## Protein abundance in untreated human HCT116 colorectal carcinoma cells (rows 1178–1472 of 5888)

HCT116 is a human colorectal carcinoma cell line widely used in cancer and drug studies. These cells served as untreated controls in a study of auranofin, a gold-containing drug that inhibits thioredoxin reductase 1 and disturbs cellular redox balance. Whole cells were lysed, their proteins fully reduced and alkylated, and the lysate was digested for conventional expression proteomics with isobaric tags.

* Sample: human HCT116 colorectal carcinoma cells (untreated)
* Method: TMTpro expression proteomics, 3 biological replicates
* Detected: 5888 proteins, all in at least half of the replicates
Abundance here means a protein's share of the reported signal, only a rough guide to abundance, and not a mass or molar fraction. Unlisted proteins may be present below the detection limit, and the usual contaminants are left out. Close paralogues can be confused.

gene	share (%)
GET3	0.02
KYAT3	0.02
SPAG9	0.02
CHMP4A	0.02
SMNDC1	0.02
FDXR	0.02
LANCL2	0.02
NUDT21	0.02
NDUFV1	0.02
TXNDC12	0.02
SRXN1	0.02
HMGA1	0.02
COLGALT1	0.019
USP7	0.019
EIF3F	0.019
AK1	0.019
UBE2I	0.019
SEH1L	0.019
C9orf78	0.019
EXOSC4	0.019
ELP2	0.019
PTK7	0.019
PRPSAP1	0.019
PYCR2	0.019
DCAF1	0.019
NHLRC2	0.019
MAP7	0.019
RPS24	0.019
WASF2	0.019
NAGK	0.019
SMC4	0.019
TRIP6	0.019
SERPINB5	0.019
HADH	0.019
VAT1	0.019
HSD17B4	0.019
FARSA	0.019
TRAF2	0.019
EBNA1BP2	0.019
ERP44	0.019
CLINT1	0.019
CRELD2	0.019
CCAR2	0.019
GCN1	0.019
DAG1	0.019
LSM12	0.019
WDR82	0.019
TATDN1	0.019
CRK	0.019
CRIP1	0.019
RAB6A	0.019
PPP4R3A	0.019
CD109	0.019
IVD	0.019
SCRN1	0.019
PRDX4	0.019
BUD31	0.019
DLG1	0.019
TMOD3	0.019
UBA3	0.019
WBP11	0.019
RABEP1	0.019
UQCRC1	0.019
RPL27A	0.019
SETD3	0.018
MGME1	0.018
SPR	0.018
RPL37	0.018
GMPPA	0.018
ELP1	0.018
GLA	0.018
HNRNPUL2	0.018
BLVRB	0.018
ARGLU1	0.018
PRPSAP2	0.018
DCAF13	0.018
SNX2	0.018
S100A4	0.018
BAIAP2L1	0.018
GGH	0.018
NUP98	0.018
CSNK2A2	0.018
SLC25A5	0.018
CHMP1B	0.018
LETM1	0.018
CNPY3	0.018
HDDC2	0.018
LIN7C	0.018
BOD1L1	0.018
EPS15L1	0.018
ME2	0.018
TBC1D4	0.018
PDPR	0.018
HTATSF1	0.018
MANF	0.018
EXOSC5	0.018
PPIF	0.018
ATP6V1E1	0.018
RFC2	0.018
SAP30BP	0.018
NIF3L1	0.018
CCDC50	0.018
LYPLA1	0.018
UTP14A	0.018
ZNF622	0.018
CHD4	0.018
PABIR2	0.018
LANCL1	0.018
RPAP3	0.018
RAC1	0.018
ZMAT2	0.018
PDCD10	0.018
NUCB2	0.018
TIAL1	0.018
FUBP3	0.018
DEK	0.018
CTSB	0.018
GNB1	0.018
MRTO4	0.018
CCNB1	0.018
THOC3	0.018
ATG3	0.018
TACC1	0.017
TXNDC17	0.017
ALDH2	0.017
RPL22L1	0.017
METTL5	0.017
PNN	0.017
ILKAP	0.017
ATXN2	0.017
MCTS1	0.017
BCAT2	0.017
NIP7	0.017
BOLA2	0.017
HP1BP3	0.017
PPP1CB	0.017
PPP1R14B	0.017
CCDC86	0.017
RPL37A	0.017
NPM3	0.017
MAP2K1	0.017
DAZAP1	0.017
RWDD1	0.017
GNPNAT1	0.017
UBXN1	0.017
ANXA11	0.017
CCAR1	0.017
SMARCC1	0.017
EML4	0.017
PNPT1	0.017
WDR70	0.017
PACSIN2	0.017
NONO	0.017
RRAS2	0.017
RAB5C	0.017
CTCF	0.017
TBCB	0.017
EIF4G2	0.017
SRP72	0.017
MAGEB2	0.017
TCERG1	0.017
LRRFIP2	0.017
CDC5L	0.017
AP3B1	0.017
CAVIN1	0.017
CDK2	0.017
ATP6V1C1	0.017
PDCD11	0.017
HNRNPA3	0.017
FAM120A	0.016
GCLM	0.016
SRRM1	0.016
CZIB	0.016
UCHL3	0.016
BOP1	0.016
SRM	0.016
SRSF4	0.016
FIP1L1	0.016
FAHD1	0.016
TRIM25	0.016
LPP	0.016
PRRC2B	0.016
NMD3	0.016
WDR45B	0.016
TIPRL	0.016
RBX1	0.016
RRS1	0.016
LSM5	0.016
SH3BGRL3	0.016
HIBCH	0.016
CEP170	0.016
CSTF1	0.016
ATXN10	0.016
BANF1	0.016
MPST	0.016
LSR	0.016
RB1	0.016
AP1B1	0.016
HNRNPA0	0.016
UTP15	0.016
IGF2R	0.016
PPIL1	0.016
CBX5	0.016
CSRP2	0.016
UBA5	0.016
GALE	0.016
CCDC12	0.016
ARHGAP29	0.016
CLNS1A	0.016
POMP	0.016
DBNL	0.016
SLC4A1AP	0.016
TXN2	0.016
CYB5B	0.016
ECH1	0.016
CWF19L1	0.016
RIDA	0.016
SCAF11	0.015
RRP15	0.015
PRKACA	0.015
PRKAR2A	0.015
ACY1	0.015
CNN3	0.015
RFC4	0.015
CTSA	0.015
WDR48	0.015
PSMD10	0.015
IDH2	0.015
PQBP1	0.015
PHF5A	0.015
XPNPEP3	0.015
ABI1	0.015
SMU1	0.015
GYG1	0.015
EHD1	0.015
FBXO22	0.015
UBE2H	0.015
ADI1	0.015
PPT1	0.015
ERRFI1	0.015
MOB1B	0.015
TRAPPC3	0.015
PRRC1	0.015
SH3GL1	0.015
COPS7A	0.015
VDAC1	0.015
POLR2G	0.015
ATP5F1C	0.015
SART1	0.015
PPP4R2	0.015
IGF2BP2	0.015
WBP2	0.015
RAB2A	0.015
GPX4	0.015
NOP16	0.015
DIS3L2	0.015
G3BP2	0.015
TGM2	0.015
IGBP1	0.015
UCHL5	0.015
AASDHPPT	0.015
CKAP4	0.015
ACOT13	0.015
ELP3	0.015
ZFAND1	0.015
RPL36AL	0.015
PDLIM7	0.015
AFG2A	0.015
EXOSC8	0.015
GRWD1	0.015
HBS1L	0.015
SRI	0.015
PUDP	0.015
UBE2Z	0.015
IDH3G	0.015
SEC13	0.015
ADRM1	0.015
CDC42	0.015
C1orf52	0.015
CENPF	0.015
METAP1	0.015
ANLN	0.015
CPNE1	0.015
CGN	0.015
PAFAH1B2	0.015
SYAP1	0.015
GFM1	0.015
SEC23B	0.015
BAG6	0.014
FXR1	0.014
PAPOLA	0.014
RFC1	0.014
NSUN2	0.014
AGFG1	0.014
COPS8	0.014